Eggerthella lenta culture metabolites at 48 h versus 6 h in arginine-supplemented brain heart infusion

Eggerthella lenta is a gut anaerobe that gains energy from arginine through the arginine dihydrolase pathway, which converts arginine to citrulline and then to ornithine. Cultures were grown in brain heart infusion with added L-arginine, and whole cultures taken at 6 h and 48 h were compared by hydrophilic-interaction LC-MS.

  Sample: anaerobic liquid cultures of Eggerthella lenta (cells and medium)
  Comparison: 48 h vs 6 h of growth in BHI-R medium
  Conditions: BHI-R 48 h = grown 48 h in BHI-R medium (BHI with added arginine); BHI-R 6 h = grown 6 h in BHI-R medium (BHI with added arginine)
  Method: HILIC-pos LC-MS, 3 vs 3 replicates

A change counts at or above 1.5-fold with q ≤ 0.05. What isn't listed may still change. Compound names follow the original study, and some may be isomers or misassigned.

Of 273 compounds tested, 20 were higher and 40 lower in “BHI-R 48 h” than in “BHI-R 6 h”.

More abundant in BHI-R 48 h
compound,factor,consistent replicates
Arg-Val,8.3-fold,3/3
N-Acetyltryptophan,4.5-fold,3/3
Histidine,4.3-fold,3/3
N-Acetylglutamine,4.2-fold,3/3
Citrulline,3.6-fold,3/3
Ornithine,3.1-fold,3/3
N-Acetylphenylalanine,2.9-fold,3/3
N-Acetylhistidine,2.6-fold,3/3
Inosine,2.5-fold,3/3
"N1,N8-Diacetylspermidine",2.4-fold,3/3
N-Acetylglutamic acid,2.4-fold,3/3
1-Methylguanosine,2.3-fold,3/3
N-Acetylornithine,2-fold,3/3
N-Acetylmethionine,1.9-fold,3/3
Betaine,1.8-fold,3/3
Trp-Tyr,1.7-fold,3/3
Glycine,1.7-fold,3/3
Deoxycytidine,1.7-fold,3/3
2-Methylguanosine,1.6-fold,3/3
Pterin,1.5-fold,3/3

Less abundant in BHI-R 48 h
molecule,factor,consistent replicates
Adenosine,240-fold,3/3
Arginine,82-fold,3/3
Serine,19-fold,3/3
Methionine sulfoxide,16-fold,3/3
Pantothenic acid,14-fold,3/3
Gln-Gly,8.5-fold,3/3
Dethiobiotin,5.3-fold,3/3
Threonine,4.4-fold,3/3
Ala-Ala,4.2-fold,3/3
Ala-Thr,3.9-fold,3/3
Ser-Asn,3.3-fold,3/3
Alanyl-lysine,3.2-fold,3/3
Ala-Met,3.2-fold,3/3
Gln-Ala,3.1-fold,3/3
Ala-Phe,2.8-fold,3/3
Lys-Val,2.7-fold,3/3
Putrescine,2.6-fold,3/3
Val-Ser,2.2-fold,3/3
Prolylglycine,2.2-fold,3/3
Lys-Phe,2.2-fold,3/3
Ile-Thr,2.1-fold,3/3
Isoleucyl-Alanine,2.1-fold,3/3
Ser-Gln,1.9-fold,3/3
Val-Phe,1.9-fold,3/3
Trp-Val,1.9-fold,3/3
Ile-Ser,1.9-fold,3/3
Ile-Val,1.8-fold,3/3
Isoleucyl-Phenylalanine,1.7-fold,3/3
Glycyl-Valine,1.7-fold,3/3
Valyl-Methionine,1.7-fold,3/3
Asp-Gln,1.7-fold,3/3
Ser-Val,1.7-fold,3/3
Trp-Thr,1.7-fold,3/3
Pro-Phe,1.6-fold,3/3
Val-Ala,1.6-fold,3/3
Valyl-proline,1.6-fold,3/3
Phe-Gly,1.6-fold,3/3
Glu-Thr,1.5-fold,3/3
Tyrosyl-Valine,1.5-fold,3/3
Thr-Ser,1.5-fold,3/3

Arginine drops about 80-fold while citrulline and ornithine rise, as expected from arginine catabolism. Adenosine, serine and pantothenic acid are also depleted, along with several small alanine-containing dipeptides, and a number of N-acetylated amino acids accumulate. Because whole cultures were sampled, the changes mix uptake from the medium with products that the cells release.